**argk-1 arginine kinase in Caenorhabditis elegans [O45518]**

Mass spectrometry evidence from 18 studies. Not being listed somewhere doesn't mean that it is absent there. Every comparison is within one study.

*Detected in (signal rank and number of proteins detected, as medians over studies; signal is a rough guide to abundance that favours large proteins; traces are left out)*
- larva [#500 of 3300 (1 study)]
- young adult [#780 of 3000 (2 studies, 150 to 1400)]
- L4 larva [#610 of 1700 (1 study)]
- whole organism [#1100 of 4200 (4 studies, 180 to 2200)]
- whole animal [#970 of 3300 (2 studies, 420 to 1500)]
- whole body [#1500 of 4900 (2 studies, 1400 to 1600)]

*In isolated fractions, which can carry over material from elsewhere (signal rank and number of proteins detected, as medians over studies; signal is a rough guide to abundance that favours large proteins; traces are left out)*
- whole-animal lysate, insoluble fraction [#200 of 2700 (1 study)]
- whole-animal lysate, soluble fraction [#290 of 4000 (1 study)]
- whole animal, insoluble fraction [#420 of 3900 (1 study)]
- whole animal, polysomes [#480 of 2900 (1 study)]

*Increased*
- lin-52(n771) mutant vs wild type, both mock-treated [whole L1 larvae of Caenorhabditis elegans]: 1.9× (n=5)
- lin-52(n771) mutant vs wild type, both UV-B irradiated (60 mJ/cm2, 6 h) [whole L1 larvae of Caenorhabditis elegans]: 1.6× (n=5)
- tent-5(tm3504) mutant vs wild type [whole L4 larvae of Caenorhabditis elegans]: 1.6× (n=8)
- metformin (48 h) vs untreated [whole young wild-type Caenorhabditis elegans worms]: 19× (n=3)

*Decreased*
- day 6 vs day 0, wild type [insoluble protein aggregates from Caenorhabditis elegans]: 1.9× (n=3)
- 200 µg/mL silica nanoparticles vs water mock control [whole 4-day-old adult Caenorhabditis elegans EG1285 unc-47p::GFP GABAergic reporter worms]: 4.2× (n=6)

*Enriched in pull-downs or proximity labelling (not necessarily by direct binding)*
- GCN-1 pull-down vs N2 control [GFP-Trap pull-downs from Caenorhabditis elegans]: 3.2× (n=3)
- TurboID::PRG-1 pull-down vs TurboID::PIE-1 3'UTR control [TurboID proximity-labelling pull-downs from adult Caenorhabditis elegans]: 4.8× (n=3)
- SUTU-7::TurboID pull-down vs rab-3 promoter TurboID control pull-down [streptavidin pull-downs from whole-worm lysates of Caenorhabditis elegans]: 3.9× (n=3)